# Protein abundance in untreated MRSA USA300 JE2 grown in BHI broth (1 to 414 of 1243)

Methicillin-resistant Staphylococcus aureus strain USA300 JE2 was grown in brain heart infusion broth without antibiotic until mid-exponential phase (OD600 of 0.5). Whole bacterial pellets were lysed in SDS with heat and bead beating, and proteins were digested and measured by label-free mass spectrometry. These cultures serve as the untreated reference for a study of how MRSA responds to sub-inhibitory β-lactam antibiotics.

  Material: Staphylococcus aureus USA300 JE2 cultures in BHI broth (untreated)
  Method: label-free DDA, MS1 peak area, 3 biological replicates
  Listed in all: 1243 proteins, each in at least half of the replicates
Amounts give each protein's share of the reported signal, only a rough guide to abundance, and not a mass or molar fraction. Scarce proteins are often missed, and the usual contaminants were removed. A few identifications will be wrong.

1. gap, Glyceraldehyde-3-phosphate dehydrogenase [5.2%]
2. tuf, Elongation factor Tu [3.8%]
3. pflB, Formate acetyltransferase [1.9%]
4. dnaK, Chaperone protein DnaK [1.7%]
5. eno, Enolase [1.6%]
6. rpsC, Small ribosomal subunit protein uS3 [1.5%]
7. rpsE, Small ribosomal subunit protein uS5 [1.4%]
8. thrS, Threonine--tRNA ligase [1.4%]
9. asp23, Alkaline shock protein 23 [1.4%]
10. ldh1, L-lactate dehydrogenase 1 [1.4%]
11. rpsJ, Small ribosomal subunit protein uS10 [1.4%]
12. fba, Fructose-bisphosphate aldolase [1.3%]
13. rplK, Large ribosomal subunit protein uL11 [1.3%]
14. pgk, Phosphoglycerate kinase [1.2%]
15. rpsL, Small ribosomal subunit protein uS12 [1.1%]
16. rplA, Large ribosomal subunit protein uL1 [1.1%]
17. pyk, Pyruvate kinase [1.1%]
18. hup, DNA-binding protein HU [1.1%]
19. ddh, D-lactate dehydrogenase [1%]
20. ald1, Alanine dehydrogenase 1 [0.97%]
21. clpL, ATP-dependent Clp protease ATP-binding subunit ClpL [0.96%]
22. fusA, Elongation factor G [0.94%]
23. pdhB, Pyruvate dehydrogenase E1 component subunit beta [0.93%]
24. mqo, Probable malate:quinone oxidoreductase [0.9%]
25. rplN, Large ribosomal subunit protein uL14 [0.83%]
26. rplB, Large ribosomal subunit protein uL2 [0.78%]
27. rplL, Large ribosomal subunit protein bL12 [0.75%]
28. rpsB, Small ribosomal subunit protein uS2 [0.73%]
29. rpoC, DNA-directed RNA polymerase subunit beta' [0.71%]
30. rplS, Large ribosomal subunit protein bL19 [0.7%]
31. tpiA, Triosephosphate isomerase [0.7%]
32. rpmD, Large ribosomal subunit protein uL30 [0.68%]
33. rpoB, DNA-directed RNA polymerase subunit beta [0.66%]
34. SAUSA300_1656, Putative universal stress protein SAUSA300_1656 [0.66%]
35. acpP, Acyl carrier protein [0.66%]
36. rpsM, Small ribosomal subunit protein uS13 [0.65%]
37. rplF, Large ribosomal subunit protein uL6 [0.62%]
38. rplM, Large ribosomal subunit protein uL13 [0.62%]
39. rplU, Large ribosomal subunit protein bL21 [0.58%]
40. tig, Trigger factor [0.56%]
41. fda, Fructose-bisphosphate aldolase class 1 [0.55%]
42. ldh2, L-lactate dehydrogenase 2 [0.54%]
43. clpB, Chaperone protein ClpB [0.54%]
44. lpdA, Dihydrolipoyl dehydrogenase [0.54%]
45. pdhA, Pyruvate dehydrogenase E1 component subunit alpha [0.54%]
46. rplR, Large ribosomal subunit protein uL18 [0.53%]
47. atpA, ATP synthase subunit alpha [0.53%]
48. prfC, Peptide chain release factor 3 [0.52%]
49. tsf, Elongation factor Ts [0.49%]
50. rpsK, Small ribosomal subunit protein uS11 [0.46%]
51. ftsZ, Cell division protein FtsZ [0.46%]
52. rplD, Large ribosomal subunit protein uL4 [0.45%]
53. SAUSA300_0816, UPF0337 protein SAUSA300_0816 [0.44%]
54. pgi, Glucose-6-phosphate isomerase [0.44%]
55. glpD, Aerobic glycerol-3-phosphate dehydrogenase [0.44%]
56. rpsF, Small ribosomal subunit protein bS6 [0.44%]
57. rpsU, Small ribosomal subunit protein bS21 [0.43%]
58. rplE, Large ribosomal subunit protein uL5 [0.42%]
59. rpsI, Small ribosomal subunit protein uS9 [0.42%]
60. rplV, Large ribosomal subunit protein uL22 [0.41%]
61. rplX, Large ribosomal subunit protein uL24 [0.41%]
62. atpE, ATP synthase subunit c [0.4%]
63. rplJ, Large ribosomal subunit protein uL10 [0.4%]
64. gpmI, 2,3-bisphosphoglycerate-independent phosphoglycerate mutase [0.39%]
65. ahpC, Alkyl hydroperoxide reductase C [0.39%]
66. SAUSA300_1685, UPF0478 protein SAUSA300_1685 [0.38%]
67. ftnA, Bacterial non-heme ferritin [0.38%]
68. clpC, ATP-dependent Clp protease ATP-binding subunit ClpC [0.37%]
69. adh, Alcohol dehydrogenase [0.37%]
70. esxA, Type VII secretion system extracellular protein A [0.37%]
71. rpsD, Small ribosomal subunit protein uS4 [0.36%]
72. ptsI, Phosphoenolpyruvate-protein phosphotransferase [0.35%]
73. pdxS, Pyridoxal 5'-phosphate synthase subunit PdxS [0.35%]
74. glmS, Glutamine--fructose-6-phosphate aminotransferase [isomerizing] [0.35%]
75. rpsP, Small ribosomal subunit protein bS16 [0.35%]
76. SAUSA300_2359, Amino acid ABC transporter, amino acid-binding protein [0.34%]
77. rplW, Large ribosomal subunit protein uL23 [0.34%]
78. SAUSA300_0844, Type II NADH:quinone oxidoreductase [0.34%]
79. pfkA, ATP-dependent 6-phosphofructokinase [0.34%]
80. rpsH, Small ribosomal subunit protein uS8 [0.34%]
81. gyrB, DNA gyrase subunit B [0.33%]
82. rplQ, Large ribosomal subunit protein bL17 [0.33%]
83. rplP, Large ribosomal subunit protein uL16 [0.32%]
84. rplC, Large ribosomal subunit protein uL3 [0.31%]
85. tkt, Transketolase [0.31%]
86. rpmA, Large ribosomal subunit protein bL27 [0.31%]
87. secA1, Protein translocase subunit SecA 1 [0.31%]
88. floA, Flotillin-like protein FloA [0.31%]
89. gnd, 6-phosphogluconate dehydrogenase, decarboxylating [0.3%]
90. qoxB, Probable quinol oxidase subunit 1 [0.3%]
91. atl, Bifunctional autolysin [0.3%]
92. rpsS, Small ribosomal subunit protein uS19 [0.3%]
93. menB, 1,4-dihydroxy-2-naphthoyl-CoA synthase [0.29%]
94. SAUSA300_0995, Dihydrolipoamide acetyltransferase component of pyruvate dehydrogenase complex [0.29%]
95. rpmC, Large ribosomal subunit protein uL29 [0.28%]
96. codY, Global transcriptional regulator CodY [0.27%]
97. tdcB, L-threonine dehydratase catabolic TdcB [0.27%]
98. rpoA, DNA-directed RNA polymerase subunit alpha [0.26%]
99. rplY, Large ribosomal subunit protein bL25 [0.26%]
100. SAUSA300_0129, Diacetyl reductase [(S)-acetoin forming] [0.25%]
101. prsA, Foldase protein PrsA [0.25%]
102. SAUSA300_1904, Phage protein [0.24%]
103. SAUSA300_1285, ABC transporter, ATP-binding protein [0.24%]
104. guaB, Inosine-5'-monophosphate dehydrogenase [0.24%]
105. rplT, Large ribosomal subunit protein bL20 [0.24%]
106. frr, Ribosome-recycling factor [0.24%]
107. rpmE2, Large ribosomal subunit protein bL31B [0.24%]
108. infB, Translation initiation factor IF-2 [0.23%]
109. rpsG, Small ribosomal subunit protein uS7 [0.23%]
110. groEL, Chaperonin GroEL [0.23%]
111. rpsO, Small ribosomal subunit protein uS15 [0.22%]
112. glnA, Glutamine synthetase [0.22%]
113. alsS, Alpha-acetolactate synthase [0.21%]
114. SAUSA300_2328, DUF4889 domain-containing protein [0.21%]
115. isaB, Immunodominant staphylococcal antigen B [0.21%]
116. rpmB, Large ribosomal subunit protein bL28 [0.21%]
117. SAUSA300_2343, nitrate reductase (quinone) [0.21%]
118. qoxA, Probable quinol oxidase subunit 2 [0.2%]
119. sdrD, Serine-aspartate repeat-containing protein D [0.2%]
120. atpD, ATP synthase subunit beta [0.2%]
121. nirB, Nitrite reductase [0.2%]
122. asnS, Asparagine--tRNA ligase [0.19%]
123. rpsT, Small ribosomal subunit protein bS20 [0.19%]
124. gatB, Aspartyl/glutamyl-tRNA(Asn/Gln) amidotransferase subunit B [0.19%]
125. serS, Serine--tRNA ligase [0.18%]
126. ackA, Acetate kinase [0.18%]
127. trxB, Thioredoxin reductase [0.18%]
128. lysS, Lysine--tRNA ligase [0.18%]
129. SAUSA300_2144, Alkaline shock response membrane anchor protein AmaP [0.17%]
130. SAUSA300_0307, 5'-nucleotidase, lipoprotein e(P4) family [0.17%]
131. rpsQ, Small ribosomal subunit protein uS17 [0.17%]
132. fruA, Fructose specific permease [0.17%]
133. SAUSA300_2484, Hydroxymethylglutaryl-CoA synthase [0.17%]
134. ilvE, Branched-chain-amino-acid aminotransferase [0.16%]
135. SAUSA300_2351, Zn-binding lipoprotein adcA-like protein [0.16%]
136. clpP, ATP-dependent Clp protease proteolytic subunit [0.16%]
137. prs, Ribose-phosphate pyrophosphokinase [0.16%]
138. atpF, ATP synthase subunit b [0.15%]
139. fabG, 3-oxoacyl-[acyl-carrier-protein] reductase [0.15%]
140. SAUSA300_2258, Putative formate dehydrogenase SAUSA300_2258 [0.15%]
141. infC, Translation initiation factor IF-3 [0.15%]
142. ppaC, Probable manganese-dependent inorganic pyrophosphatase [0.15%]
143. valS, Valine--tRNA ligase [0.14%]
144. SAUSA300_1652, UspA domain-containing protein [0.14%]
145. rplI, Large ribosomal subunit protein bL9 [0.14%]
146. tarI1, Ribitol-5-phosphate cytidylyltransferase 1 [0.14%]
147. mecA, Penicillin-binding protein 2 [0.14%]
148. ileS, Isoleucine--tRNA ligase [0.14%]
149. ftsH, ATP-dependent zinc metalloprotease FtsH [0.13%]
150. rpsA, Small ribosomal subunit protein bS1 [0.13%]
151. rplO, Large ribosomal subunit protein uL15 [0.13%]
152. SAUSA300_0372, Putative lipoprotein [0.13%]
153. SAUSA300_0912, Enoyl-[acyl-carrier-protein] reductase [0.13%]
154. efp, Elongation factor P [0.13%]
155. gpsB, Cell cycle protein GpsB [0.13%]
156. SAUSA300_0822, Iron-sulfur cluster assembly SufBD family protein SAUSA300_0822 [0.13%]
157. ahpF, Alkyl hydroperoxide reductase subunit F [0.13%]
158. rnj2, Ribonuclease J 2 [0.13%]
159. aspS, Aspartate--tRNA ligase [0.12%]
160. gpmA, 2,3-bisphosphoglycerate-dependent phosphoglycerate mutase [0.12%]
161. glyQS, Glycine--tRNA ligase [0.12%]
162. pta, Phosphate acetyltransferase [0.12%]
163. pbp2, peptidoglycan glycosyltransferase [0.12%]
164. pnp, Polyribonucleotide nucleotidyltransferase [0.12%]
165. ssaA, Secretory antigen SsaA [0.12%]
166. alaS, Alanine--tRNA ligase [0.12%]
167. metS, Methionine--tRNA ligase [0.11%]
168. glmM, Phosphoglucosamine mutase [0.11%]
169. SAUSA300_0550, Glycosyl transferase, group 1 family protein [0.11%]
170. sarA, Transcriptional regulator SarA [0.11%]
171. SAUSA300_1698, YtxH domain-containing protein [0.11%]
172. SAUSA300_2076, Putative aldehyde dehydrogenase [0.11%]
173. SAUSA300_1863, YtxH domain-containing protein [0.11%]
174. zwf, Glucose-6-phosphate 1-dehydrogenase [0.1%]
175. USA300HOU_1838, UPF0342 protein USA300HOU_1838 [0.1%]
176. rpsZ, Small ribosomal subunit protein uS14B [0.1%]
177. leuS, Leucine--tRNA ligase [0.1%]
178. cspA, Cold shock protein CspA [0.1%]
179. modA, Molybdenum ABC transporter, molybdenum-binding protein ModA [0.1%]
180. groES, Co-chaperonin GroES [0.1%]
181. SAUSA300_1648, Putative NADP-dependent malic enzyme [0.099%]
182. cidC, Pyruvate oxidase [0.098%]
183. SAUSA300_2254, Putative 2-hydroxyacid dehydrogenase SAUSA300_2254 [0.096%]
184. pdp, Pyrimidine-nucleoside phosphorylase [0.096%]
185. SAUSA300_0871, Uncharacterized protein SAUSA300_0871 [0.096%]
186. hchA, Protein/nucleic acid deglycase HchA [0.096%]
187. SAUSA300_0618, ABC transporter, substrate-binding protein [0.096%]
188. guaA, GMP synthase [glutamine-hydrolyzing] [0.096%]
189. ureG, Urease accessory protein UreG [0.095%]
190. dnaN, Beta sliding clamp [0.095%]
191. pepF, Oligopeptidase F [0.095%]
192. SAUSA300_0655, Probable transcriptional regulatory protein SAUSA300_0655 [0.094%]
193. SAUSA300_0234, nitric oxide dioxygenase [0.094%]
194. ureD, Urease accessory protein UreD [0.094%]
195. yajC, Preprotein translocase, YajC subunit [0.094%]
196. cysK, Cysteine synthase [0.094%]
197. gyrA, DNA gyrase subunit A [0.091%]
198. SAUSA300_2275, Oxidoreductase, short chain dehydrogenase/reductase family [0.088%]
199. rho, Transcription termination factor Rho [0.087%]
200. rpsR, Small ribosomal subunit protein bS18 [0.086%]
201. pyrH, Uridylate kinase [0.086%]
202. rpoD, RNA polymerase sigma factor SigA [0.086%]
203. SAUSA300_2299, Multidrug resistance protein A, drug resistance transporter [0.085%]
204. nusA, Transcription termination/antitermination protein NusA [0.084%]
205. trxA, Thioredoxin [0.082%]
206. SAUSA300_1787, HIT family protein [0.081%]
207. SAUSA300_0385, General stress protein 17M-like domain-containing protein [0.081%]
208. adk, Adenylate kinase [0.08%]
209. ptsG, PTS system glucose-specific EIICBA component [0.08%]
210. upp, Uracil phosphoribosyltransferase [0.08%]
211. katA, Catalase [0.079%]
212. argF, Ornithine carbamoyltransferase [0.079%]
213. rpmJ, Large ribosomal subunit protein bL36 [0.079%]
214. sufD, FeS assembly protein SufD [0.076%]
215. SAUSA300_0067, Universal stress protein family [0.076%]
216. gatA, Glutamyl-tRNA(Gln) amidotransferase subunit A [0.075%]
217. hpf, Ribosome hibernation promotion factor [0.075%]
218. SAUSA300_1673, 1-acyl-sn-glycerol-3-phosphate acyltransferases [0.075%]
219. acnA, Aconitate hydratase [0.075%]
220. SAUSA300_2313, L-lactate permease [0.075%]
221. SAUSA300_1491, Proline dipeptidase [0.074%]
222. murD, UDP-N-acetylmuramoylalanine--D-glutamate ligase [0.074%]
223. metK, S-adenosylmethionine synthase [0.074%]
224. SAUSA300_2235, Iron compound ABC transporter, iron compound-binding protein [0.073%]
225. ssb, Single-stranded DNA-binding protein [0.073%]
226. icd, Isocitrate dehydrogenase [0.073%]
227. SAUSA300_1119, Uncharacterized protein SAUSA300_1119 [0.073%]
228. SAUSA300_1736, Putative membrane protein insertion efficiency factor [0.072%]
229. SAUSA300_1697, Putative dipeptidase SAUSA300_1697 [0.072%]
230. SAUSA300_2132, UPF0457 protein SAUSA300_2132 [0.072%]
231. adhE, Aldehyde-alcohol dehydrogenase [0.071%]
232. SAUSA300_1792, YhaN AAA domain-containing protein [0.071%]
233. fabF, 3-oxoacyl-[acyl-carrier-protein] synthase 2 [0.07%]
234. secF, Multifunctional fusion protein [0.07%]
235. typA, Large ribosomal subunit assembly factor BipA [0.07%]
236. SAUSA300_0721, Transferrin receptor [0.07%]
237. SAUSA300_0992, Putative lipoprotein [0.07%]
238. hslU, ATP-dependent protease ATPase subunit HslU [0.069%]
239. gltX, Glutamate--tRNA ligase [0.069%]
240. pyrG, CTP synthase [0.068%]
241. argS, Arginine--tRNA ligase [0.067%]
242. murA, UDP-N-acetylglucosamine 1-carboxyvinyltransferase [0.067%]
243. clpX, ATP-dependent Clp protease ATP-binding subunit ClpX [0.067%]
244. rpmG1, Large ribosomal subunit protein bL33A [0.066%]
245. rpmF, Large ribosomal subunit protein bL32 [0.066%]
246. srrA, Transcriptional regulatory protein SrrA [0.066%]
247. rnj1, Ribonuclease J 1 [0.066%]
248. ezrA, Septation ring formation regulator EzrA [0.065%]
249. rny, Ribonuclease Y [0.065%]
250. atpH, ATP synthase subunit delta [0.065%]
251. SAUSA300_0857, Putative peptidyl-prolyl cis-trans isomerase [0.065%]
252. SAUSA300_0717, ribonucleoside-diphosphate reductase [0.064%]
253. SAUSA300_0535, Putative pyridoxal phosphate-dependent acyltransferase [0.064%]
254. SAUSA300_0716, Ribonucleoside-diphosphate reductase [0.063%]
255. prfA, Peptide chain release factor 1 [0.063%]
256. SAUSA300_0079, Putative lipoprotein [0.063%]
257. SAUSA300_1495, Uncharacterized protein [0.063%]
258. purB, Adenylosuccinate lyase [0.063%]
259. sufC, FeS assembly ATPase SufC [0.062%]
260. chdC, Coproheme decarboxylase [0.062%]
261. SAUSA300_1238, UPF0291 protein SAUSA300_1238 [0.061%]
262. pyc, Pyruvate carboxylase [0.061%]
263. SAUSA300_1674, Serine protease HtrA-like [0.06%]
264. SAUSA300_0383, DNA-binding protein [0.06%]
265. ccpA, Catabolite control protein A [0.059%]
266. proS, Proline--tRNA ligase [0.058%]
267. moeA, Molybdopterin molybdenumtransferase [0.058%]
268. tarI, Ribitol-5-phosphate cytidylyltransferase [0.057%]
269. sucC, Succinate--CoA ligase [ADP-forming] subunit beta [0.056%]
270. SAUSA300_0252, Glycosyl transferase, group 2 family protein [0.056%]
271. traP, Signal transduction protein TRAP [0.055%]
272. gudB, Glutamate dehydrogenase [0.055%]
273. cshA, DEAD-box ATP-dependent RNA helicase CshA [0.055%]
274. deoD, Purine nucleoside phosphorylase DeoD-type [0.055%]
275. SAUSA300_1909, Thioredoxin family protein [0.055%]
276. gcvPB, Probable glycine dehydrogenase (decarboxylating) subunit 2 [0.055%]
277. narH, Respiratory nitrate reductase, beta subunit [0.054%]
278. secY, Protein translocase subunit SecY [0.053%]
279. dltA, D-alanine--D-alanyl carrier protein ligase [0.052%]
280. SAUSA300_0668, Uncharacterized protein [0.052%]
281. SAUSA300_1688, Phenylalanyl-tRNA synthetase (Beta subunit) [0.052%]
282. lipA, Lipoyl synthase [0.051%]
283. ddl, D-alanine--D-alanine ligase [0.051%]
284. SAUSA300_0274, Uncharacterized protein [0.051%]
285. crr, PTS system glucose-specific EIIA component [0.05%]
286. fhs, Formate--tetrahydrofolate ligase [0.048%]
287. SAUSA300_2403, Putative lipoprotein [0.048%]
288. SAUSA300_0014, Cyclic-di-AMP phosphodiesterase [0.048%]
289. spoVG, Putative septation protein SpoVG [0.047%]
290. glyA, Serine hydroxymethyltransferase [0.046%]
291. accC, Biotin carboxylase [0.046%]
292. SAUSA300_1725, Transaldolase [0.046%]
293. SAUSA300_2136, Iron compound ABC transporter, iron compound-binding protein [0.046%]
294. cap5I, Capsular polysaccharide biosynthesis protein Cap5I [0.046%]
295. recA, Protein RecA [0.045%]
296. dnaJ, Chaperone protein DnaJ [0.045%]
297. def, Peptide deformylase [0.044%]
298. murB, UDP-N-acetylenolpyruvoylglucosamine reductase [0.044%]
299. SAUSA300_0916, Putative phosphoesterase SAUSA300_0916 [0.043%]
300. SAUSA300_2620, UPF0312 protein SAUSA300_2620 [0.043%]
301. SAUSA300_1684, Maebl [0.043%]
302. SAUSA300_2130, Probable uridylyltransferase SAUSA300_2130 [0.043%]
303. SAUSA300_1654, Uncharacterized peptidase SAUSA300_1654 [0.043%]
304. SAUSA300_0517, Putative TrmH family tRNA/rRNA methyltransferase [0.042%]
305. SAUSA300_1223, NERD domain-containing protein [0.042%]
306. SAUSA300_0114, Staphylococcal accessory regulator [0.042%]
307. SAUSA300_0982, DUF697 domain-containing protein [0.042%]
308. grpE, Protein GrpE [0.041%]
309. glk, Glucokinase [0.041%]
310. SAUSA300_1911, ABC transporter, ATP-binding protein [0.041%]
311. SAUSA300_0769, Putative lipoprotein [0.041%]
312. glpK, Glycerol kinase [0.041%]
313. SAUSA300_2125, Iron-sulfur cluster carrier protein [0.04%]
314. folD, Bifunctional protein FolD [0.04%]
315. greA, Transcription elongation factor GreA [0.039%]
316. SAUSA300_1902, Uncharacterized protein SAUSA300_1902 [0.039%]
317. femB, Methicillin resistance protein FemB [0.039%]
318. SAUSA300_0105, Peptidase, M20/M25/M40 family [0.038%]
319. SAUSA300_1683, Chorismate mutase/phospho-2-dehydro-3-deoxyheptonate aldolase [0.038%]
320. trpS, Tryptophan--tRNA ligase [0.038%]
321. sucD, Succinate--CoA ligase [0.037%]
322. dat, D-alanine aminotransferase [0.037%]
323. cmk, Cytidylate kinase [0.037%]
324. femA, Aminoacyltransferase FemA [0.037%]
325. SAUSA300_1112, protein-serine/threonine phosphatase [0.037%]
326. SAUSA300_1916, Aminotransferase [0.037%]
327. SAUSA300_0688, Oxidoreductase, aldo/keto reductase family [0.037%]
328. purA, Adenylosuccinate synthetase [0.037%]
329. budA, Alpha-acetolactate decarboxylase [0.037%]
330. SAUSA300_1894, Nicotinate phosphoribosyltransferase [0.037%]
331. der, GTPase Der [0.036%]
332. USA300HOU_0478, Nucleoid-associated protein USA300HOU_0478 [0.036%]
333. SAUSA300_2542, Putative long chain fatty acid-CoA ligase VraA [0.036%]
334. hsdM, site-specific DNA-methyltransferase (adenine-specific) [0.035%]
335. SAUSA300_2357, ABC transporter, ATP-binding protein [0.035%]
336. SAUSA300_1581, Uncharacterized protein [0.035%]
337. hemL1, Glutamate-1-semialdehyde 2,1-aminomutase 1 [0.035%]
338. SAUSA300_0672, HTH-type transcriptional regulator MgrA [0.035%]
339. SAUSA300_1687, FtsK/SpoIIIE family protein [0.035%]
340. cvfB, Conserved virulence factor B [0.034%]
341. metB, Cystathionine gamma-synthase [0.034%]
342. arcC1, Carbamate kinase 1 [0.034%]
343. ligA, DNA ligase [0.034%]
344. cysS, Cysteine--tRNA ligase [0.034%]
345. ychF, Ribosome-binding ATPase YchF [0.034%]
346. cdr, Coenzyme A disulfide reductase [0.034%]
347. SAUSA300_1650, Uncharacterized protein [0.034%]
348. nadE, NH(3)-dependent NAD(+) synthetase [0.033%]
349. SAUSA300_0798, Lipoprotein [0.033%]
350. spsB, Signal peptidase I [0.033%]
351. SAUSA300_0173, DUF4242 domain-containing protein [0.033%]
352. opuD, Glycine betaine transporter opuD [0.033%]
353. SAUSA300_2327, Pyridoxamine 5'-phosphate oxidase putative domain-containing protein [0.032%]
354. SAUSA300_1970, Putative exonuclease [0.032%]
355. sodA, Superoxide dismutase [Mn/Fe] 1 [0.032%]
356. dltD, Protein DltD [0.032%]
357. SAUSA300_1905, Peptidase C45 hydrolase domain-containing protein [0.032%]
358. nusG, Transcription termination/antitermination protein NusG [0.031%]
359. glcB, PTS system glucoside-specific EIICBA component [0.031%]
360. nfo, Probable endonuclease 4 [0.031%]
361. SAUSA300_1450, Oxidoreductase, aldo/keto reductase family [0.031%]
362. hisS, Histidine--tRNA ligase [0.031%]
363. mnmG, tRNA uridine 5-carboxymethylaminomethyl modification enzyme MnmG [0.03%]
364. polA, DNA polymerase I [0.03%]
365. gatC, Aspartyl/glutamyl-tRNA(Asn/Gln) amidotransferase subunit C [0.03%]
366. tyrS, Tyrosine--tRNA ligase [0.03%]
367. SAUSA300_0601, Hydrolase, alpha/beta hydrolase fold family [0.03%]
368. opp-1A, Oligopeptide permease, peptide-binding protein [0.03%]
369. SAUSA300_0544, Hydrolase, haloacid dehalogenase-like family [0.029%]
370. ruvA, Holliday junction branch migration complex subunit RuvA [0.029%]
371. ebpS, Elastin-binding protein EbpS [0.028%]
372. rocA, 1-pyrroline-5-carboxylate dehydrogenase [0.028%]
373. femX, Lipid II:glycine glycyltransferase [0.028%]
374. uvrA, UvrABC system protein A [0.028%]
375. moaB, Molybdenum cofactor biosynthesis protein B [0.027%]
376. SAUSA300_1788, YtxH domain-containing protein [0.027%]
377. SAUSA300_2213, AcrB/AcrD/AcrF family protein [0.027%]
378. SAUSA300_2097, NAD(P)-binding domain-containing protein [0.027%]
379. SAUSA300_2496, D-lactate dehydrogenase [0.027%]
380. SAUSA300_2251, Dehydrogenase family protein [0.027%]
381. SAUSA300_2483, 3-hydroxy-3-methylglutaryl coenzyme A reductase [0.027%]
382. yidC, Membrane protein insertase YidC [0.026%]
383. sarR, HTH-type transcriptional regulator SarR [0.026%]
384. pheT, Phenylalanine--tRNA ligase beta subunit [0.026%]
385. hemL2, Glutamate-1-semialdehyde 2,1-aminomutase 2 [0.026%]
386. ftsA, Cell division protein FtsA [0.026%]
387. gmk, Guanylate kinase [0.026%]
388. SAUSA300_0939, Glycosyl transferase, group 1 family protein [0.026%]
389. SAUSA300_0251, Putative teichoic acid biosynthesis protein [0.026%]
390. coaE, Dephospho-CoA kinase [0.026%]
391. SAUSA300_1523, Putative pyruvate, phosphate dikinase regulatory protein [0.026%]
392. ffh, Signal recognition particle protein [0.026%]
393. mreC, Cell shape-determining protein MreC [0.026%]
394. sle1, N-acetylmuramoyl-L-alanine amidase sle1 [0.025%]
395. SAUSA300_1464, Dihydrolipoamide acetyltransferase component of pyruvate dehydrogenase complex [0.025%]
396. tarJ, Ribulose-5-phosphate reductase [0.025%]
397. SAUSA300_2315, Uncharacterized lipoprotein SAUSA300_2315 [0.025%]
398. SAUSA300_0923, Serine protease HtrA-like [0.025%]
399. SAUSA300_1804, Glucosamine-6-phosphate isomerase [0.025%]
400. thiD, pyridoxal kinase [0.025%]
401. SAUSA300_1582, UPF0337 protein SAUSA300_1582 [0.024%]
402. SAUSA300_1160, Uncharacterized protein [0.024%]
403. SAUSA300_1720, Mannosyl-glycoprotein endo-beta-N-acetylglucosamidase-like domain-containing protein [0.024%]
404. SAUSA300_1653, UPF0173 metal-dependent hydrolase SAUSA300_1653 [0.024%]
405. SAUSA300_2460, Acetyltransferase family protein [0.024%]
406. USA300HOU_1046.1, UPF0637 protein USA300HOU_1046.1 [0.024%]
407. fabD, Malonyl CoA-acyl carrier protein transacylase [0.023%]
408. mnmE, tRNA modification GTPase MnmE [0.023%]
409. opuCa, Quaternary amine transport ATP-binding protein [0.023%]
410. obg, GTPase Obg [0.023%]
411. rex, Redox-sensing transcriptional repressor Rex [0.023%]
412. sdhA, succinate dehydrogenase [0.023%]
413. SAUSA300_2529, PhnB-like domain-containing protein [0.022%]
414. scrB, Sucrose-6-phosphate hydrolase [0.022%]

Glycolytic enzymes and translation machinery lead the list, with glyceraldehyde-3-phosphate dehydrogenase, elongation factor Tu, enolase, aldolase, phosphoglycerate kinase and many ribosomal proteins near the top. Fermentative enzymes are also prominent, including formate acetyltransferase (PflB) and L- and D-lactate dehydrogenases, alongside the stress protein Asp23.